# NDUFAF1 – Complex I intermediate-associated protein 30, mitochondrial, Homo sapiens [Q9Y375] (entries 1 to 197 of 394)

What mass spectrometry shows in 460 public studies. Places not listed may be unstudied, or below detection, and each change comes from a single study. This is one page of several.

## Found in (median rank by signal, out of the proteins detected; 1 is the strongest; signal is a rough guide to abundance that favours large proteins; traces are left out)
- gastric cancer cell lines; rank 1400 of 7500 (1 study)
- mammary xenograft tumor (Homo sapiens with Mus musculus); rank 1600 of 8100 (1 study)
- N/TERT-1 keratinocytes; rank 1600 of 6900 (1 study)
- adrenal gland; rank 1800 of 6300 (1 study)
- MEL202 R625G-DEG cells; rank 2000 of 7900 (1 study)
- interventricular septum; rank 1600 of 5400 (1 study)
- THP-1 macrophages (Homo sapiens with Vaccinia virus); rank 1900 of 7200 (1 study)
- myocardium; rank 1800 of 6000 (1 study)
- BxPC-3 cells; rank 1300 of 3400 (2 studies)
- 293T cells; rank 2100 of 7600 (1 study)
- BE(2)-C cells; rank 2100 of 7400 (1 study)
- left ventricle; rank 1800 of 5000 (5 studies, 1500 to 2500)
- OCI-Ly1 cells; rank 2200 of 7900 (1 study)
- 293T cells (Homo sapiens with Severe acute respiratory syndrome coronavirus 2); rank 2200 of 7600 (1 study)
- CD4+ T cells; rank 2300 of 7700 (1 study)
- Huh7 cells (Homo sapiens with Severe acute respiratory syndrome coronavirus 2); rank 2300 of 7600 (1 study)
- heart left ventricle; rank 1900 of 5500 (3 studies, 1300 to 2000)
- bladder cancer cell lines; rank 1800 of 4900 (1 study)
- Huh7 cells (Homo sapiens with SARS coronavirus); rank 2200 of 6500 (1 study)
- induced hepatocytes; rank 2100 of 5900 (1 study)
- proximal tubular epithelial cells; rank 2200 of 6400 (1 study)
- Hep3B2.1-7 cells; rank 2300 of 6600 (1 study)
- cervical squamous cell carcinoma cells; rank 2300 of 6300 (1 study)
- muscle-tendon tissue; rank 1600 of 3000 (1 study)
- left atrium; rank 2100 of 5300 (1 study)
- KM12SM cells; rank 2400 of 6700 (1 study)
- Ramos cells; rank 2400 of 6600 (3 studies, 2200 to 3000)
- left ventricle myocardium; rank 1500 of 2700 (2 studies, 1300 to 1800)
- KM12C cells; rank 2400 of 6800 (1 study)
- prostate tumor orthograft (Homo sapiens with Mus musculus); rank 1600 of 3000 (1 study)
- 1321N1 cells; rank 3200 of 11000 (1 study)
- SNU-423 cells; rank 2500 of 6600 (1 study)
- 1BR3-hTERT cells; rank 2600 of 7400 (1 study)
- OV231 cells; rank 2600 of 7200 (1 study)
- T2 cells; rank 2200 of 4700 (1 study)
- heart; rank 2100 of 4300 (2 studies, 2000 to 2200)
- astrocytes (Homo sapiens with Human immunodeficiency virus 1 with Severe acute respiratory syndrome coronavirus 2); rank 2400 of 5600 (1 study)
- BT-474 cells; rank 2900 of 7700 (2 studies, 2000 to 3700)
- HFFF-TERT fibroblasts (Homo sapiens with human cytomegalovirus); rank 2500 of 5800 (1 study)
- HEK293T cells (Homo sapiens with Severe acute respiratory syndrome coronavirus 2); rank 2400 of 5200 (1 study)
- cancer cell lines; rank 2700 of 6900 (2 studies, 2300 to 3100)
- TEX cells; rank 2700 of 6800 (1 study)
- right atrium; rank 2400 of 5200 (2 studies, 1900 to 2800)
- HFFF2 cells (Homo sapiens with Human betaherpesvirus 5); rank 2700 of 6800 (1 study)
- dermal microvascular endothelial cells; rank 2700 of 6500 (1 study)
- U-87 MG cells; rank 3000 of 7900 (2 studies, 2700 to 3200)
- LS180 cells; rank 3500 of 11000 (1 study)
- TT cells; rank 3000 of 8100 (1 study)
- HEL92.1.7 cells; rank 2600 of 5800 (1 study)
- MKN45 cells; rank 1700 of 2400 (1 study)
- HT-1080 cells; rank 3000 of 8200 (3 studies, 2700 to 4000)
- high-grade glioma; rank 2300 of 4600 (1 study)
- osteosarcoma cells; rank 2900 of 7100 (1 study)
- PEO1 cells; rank 2700 of 6300 (1 study)
- astrocytes (Homo sapiens with Severe acute respiratory syndrome coronavirus 2); rank 2600 of 5600 (1 study)
- PL-21 cells; rank 2600 of 5700 (1 study)
- valve interstitial cells; rank 3000 of 7600 (1 study)
- neurons; rank 2600 of 5800 (1 study)
- prefrontal cortex; rank 3200 of 8500 (1 study)
- Flp-In T-REx 293 cells; rank 3200 of 8300 (1 study)
- NB1 cells; rank 3200 of 8300 (2 studies, 2200 to 4100)
- right ventricle myocardium; rank 1800 of 2600 (1 study)
- HaCaT cells; rank 3200 of 8400 (3 studies, 2800 to 3600)
- RC-K8 cells; rank 3100 of 7800 (1 study)
- KM12L4a cells; rank 2600 of 5600 (1 study)
- Huh7 cells (Homo sapiens with MERS coronavirus); rank 2900 of 6900 (1 study)
- liver spheroids; rank 2700 of 5900 (1 study)
- 22Rv1 cells; rank 2800 of 6300 (4 studies, 2700 to 3200)
- HFFF-TERT fibroblasts (Homo sapiens with Human betaherpesvirus 5); rank 3000 of 7000 (2 studies, 2400 to 3600)
- occipital artery; rank 2300 of 4200 (1 study)
- double-positive cells; rank 2700 of 5800 (1 study)
- astrocytes; rank 2700 of 5600 (1 study)
- RKO cells; rank 3000 of 7100 (4 studies, 2700 to 3400)
- SW1463 cells; rank 3400 of 8600 (1 study)
- tumor pericytes; rank 2700 of 5600 (1 study)
- colorectal cancer organoids; rank 2900 of 6300 (2 studies, 2100 to 3700)
- giant cell tumor of bone cells; rank 3100 of 7000 (1 study)
- soleus muscle; rank 2200 of 3600 (1 study)
- SET-2 cells; rank 2800 of 5900 (1 study)
- MM6 cells; rank 2800 of 5900 (1 study)
- OCI-AML5 cells; rank 2800 of 5900 (1 study)
- cardiac organoids; rank 2600 of 5100 (2 studies, 2000 to 3200)
- Hs 578T cells; rank 2800 of 5800 (1 study)
- fibroblasts (Homo sapiens with Human betaherpesvirus 5); rank 3100 of 6900 (1 study)
- OCI-AML3 cells; rank 2900 of 6000 (1 study)
- RS4;11 cells; rank 2800 of 5800 (1 study)
- PC-3 cells; rank 3100 of 6900 (7 studies, 1200 to 4800)
- HEK293T cells; rank 3100 of 6700 (22 studies, middle half 2800 to 4300)
- UT-7 cells; rank 2900 of 5900 (1 study)
- SNU-C5 cells (Homo sapiens with Escherichia coli); rank 3600 of 9100 (1 study)
- SEM cells; rank 3400 of 8100 (1 study)
- brain; rank 2800 of 5500 (2 studies, 2400 to 3200)
- ML-2 cells; rank 2900 of 5800 (1 study)
- MV4-11 cells; rank 2900 of 6000 (3 studies, 2900 to 4200)
- PSN1 cells; rank 3600 of 8900 (1 study)
- Huh7 cells; rank 3300 of 7400 (9 studies, middle half 2800 to 3900)
- JJN-3 cells; rank 3500 of 8400 (1 study)
- OCI-AML2 cells; rank 3000 of 6100 (1 study)
- SK-BR-3 cells; rank 2900 of 5600 (1 study)
- BT-20 cells; rank 3500 of 8100 (1 study)
- NCI-H292 cells; rank 3000 of 6000 (1 study)
- MOLM-13 cells; rank 3400 of 7600 (2 studies, 2600 to 4200)
- OECM-1 cells; rank 3200 of 6700 (1 study)
- iPSC-derived cardiomyocytes; rank 3100 of 6300 (4 studies, 2200 to 5700)
- SIG-M5 cells; rank 3000 of 5800 (1 study)
- SKM-1 cells; rank 3000 of 6000 (1 study)
- differentiated neural progenitor cells; rank 3000 of 5900 (1 study)
- germinal vesicle oocytes; rank 3100 of 6000 (1 study)
- SW620 cells; rank 3300 of 6800 (3 studies, 2000 to 4300)
- diffuse intrinsic pontine glioma cells; rank 2500 of 4100 (1 study)
- SD-1 cells; rank 3000 of 5700 (1 study)
- SNU-C5 cells; rank 3600 of 8000 (1 study)
- GAMG cells; rank 3300 of 7000 (2 studies, 2900 to 3700)
- hepatocytes; rank 2900 of 5200 (2 studies, 2700 to 3000)
- neural progenitor cells; rank 3300 of 6700 (2 studies, 3100 to 3500)
- bone marrow mesenchymal stem cells; rank 3400 of 7100 (1 study)
- PLB-985 cells; rank 3100 of 5900 (1 study)
- retinal pigment epithelium; rank 3400 of 7100 (1 study)
- cerebral organoids; rank 3600 of 7800 (1 study)
- ME-1 cells; rank 3100 of 5800 (1 study)
- U937 cells; rank 3200 of 6100 (4 studies, 2900 to 3600)
- KG-1 cells; rank 3200 of 6000 (1 study)
- RH36 cells; rank 2700 of 4300 (1 study)
- cultured breast cell line; rank 3400 of 6900 (1 study)
- SCaBER cells; rank 3000 of 5400 (1 study)
- SK-MEL-28 cells; rank 4300 of 11000 (1 study)
- cortical organoids; rank 3200 of 6100 (1 study)
- KG-1a cells; rank 3200 of 6000 (1 study)
- THP-1 cells; rank 3200 of 6100 (5 studies, 2500 to 4400)
- SW480 cells; rank 3800 of 8200 (4 studies, 2400 to 5300)
- mesangial cells; rank 3400 of 6800 (1 study)
- MFM223 and MDA-MB-231 cells; rank 3500 of 6900 (1 study)
- synovial membrane; rank 3500 of 7000 (1 study)
- fibroblasts (Homo sapiens with human cytomegalovirus); rank 3400 of 6600 (1 study)
- NCI-H929 cells; rank 3800 of 8500 (1 study)
- T47D cells; rank 3200 of 5700 (4 studies, 2400 to 4000)
- bone marrow plasma cells; rank 2900 of 4900 (2 studies, 2200 to 3600)
- HaCaT cells (Homo sapiens with Human alphaherpesvirus 1); rank 3200 of 5800 (1 study)
- H441 cells; rank 3700 of 7600 (1 study)
- kidney; rank 3400 of 6400 (1 study)
- HCT116 cells; rank 3600 of 7200 (13 studies, middle half 3100 to 3800)
- EOL-1 cells; rank 3200 of 5900 (1 study)
- HLE-B3 cells; rank 2900 of 4600 (1 study)
- NCI-H1975 cells; rank 3800 of 7900 (1 study)
- GSC456 glioblastoma stem cells; rank 3600 of 7000 (1 study)
- C-28/I2 cells; rank 2600 of 3800 (1 study)
- temporal artery; rank 2800 of 4200 (1 study)
- MUTZ-3 cells; rank 2800 of 4200 (1 study)
- A673 cells; rank 3400 of 6300 (1 study)
- iPSC-derived cardiac cells; rank 3600 of 6800 (1 study)
- KCNR cells; rank 4000 of 8700 (1 study)
- NB4 cells; rank 3300 of 6000 (1 study)
- HCC1937 cells; rank 2700 of 4100 (1 study)
- T-REx-293 cells; rank 4100 of 8900 (1 study)
- LNCaP cells; rank 3500 of 6400 (4 studies, 2200 to 4100)
- iPSC-derived cardioids; rank 2900 of 4600 (1 study)
- keratinocytes; rank 2900 of 4600 (2 studies, 2600 to 3200)
- PANC-1 cells; rank 3700 of 7200 (4 studies, 580 to 4700)
- U1 cells (Homo sapiens with Human immunodeficiency virus 1); rank 3500 of 6400 (1 study)
- iPSC-derived astrocytes; rank 3400 of 6100 (2 studies, 3100 to 3700)
- MM.1S cells; rank 3500 of 6400 (4 studies, 2200 to 3800)
- liver; rank 3200 of 5400 (4 studies, 2200 to 4400)
- DLD-1 cells; rank 4200 of 8900 (3 studies)
- RD cells; rank 3900 of 7700 (2 studies, 3200 to 4600)
- 143B cells; rank 3000 of 4500 (1 study)
- iPSC-derived neuronal cells; rank 3900 of 7600 (1 study)
- AML cells; rank 3500 of 6200 (2 studies, 3400 to 3600)
- cancer-associated fibroblasts; rank 3600 of 6700 (2 studies, 2800 to 4500)
- patient-derived tumoroids; rank 3600 of 6600 (1 study)
- MDA-MB-468 cells; rank 3600 of 6700 (3 studies, 3500 to 3700)
- Mono-Mac-6 cells; rank 3400 of 6000 (1 study)
- MDA-MB-231 cells; rank 3600 of 6600 (11 studies, middle half 3400 to 4300)
- Merkel cell carcinoma xenograft tumor (Homo sapiens with Mus musculus); rank 4600 of 11000 (1 study)
- A431 cells; rank 4000 of 8000 (2 studies, 3700 to 4300)
- HL-60 cells; rank 3400 of 5700 (3 studies, 2400 to 3900)
- prostate cancer cells; rank 4100 of 8400 (2 studies, 3600 to 4600)
- SK-N-BE(2) cells; rank 3300 of 5600 (1 study)
- LX-2 cells; rank 3800 of 7300 (2 studies, 3300 to 4400)
- granulosa cells; rank 3100 of 4600 (1 study)
- HepG2 cells; rank 3900 of 7300 (13 studies, middle half 3500 to 4000)
- T-ALL cells; rank 3900 of 7500 (1 study)
- JeKo-1 cells; rank 3400 of 5500 (1 study)
- LNCaP AI cells; rank 3800 of 6700 (1 study)
- mesenchymal stem cells; rank 3600 of 6300 (1 study)
- osteoblasts; rank 3900 of 7100 (1 study)
- KYSE-270 cells; rank 4200 of 8300 (1 study)
- A375 cells; rank 3600 of 6200 (8 studies, middle half 3300 to 3900)
- HEK293 cells; rank 3900 of 7100 (27 studies, middle half 3200 to 4200)
- Kasumi-1 cells; rank 3500 of 5900 (1 study)
- Panc 10.05 cells; rank 3400 of 5500 (1 study)
- Jurkat cells; rank 3900 of 7000 (8 studies, middle half 3700 to 4100)
- SH-SY5Y cells; rank 4200 of 8000 (10 studies, middle half 3800 to 4300)
- MCF7 cells; rank 4000 of 7200 (11 studies, middle half 3400 to 4100)
- luminal progenitor cells; rank 3600 of 5800 (1 study)
- fibroblasts; rank 4000 of 7200 (2 studies, 3900 to 4100)
- SK-N-BE(2) cells (Homo sapiens with Human alphaherpesvirus 3); rank 3500 of 5600 (1 study)
- BLM cells; rank 4200 of 7700 (1 study)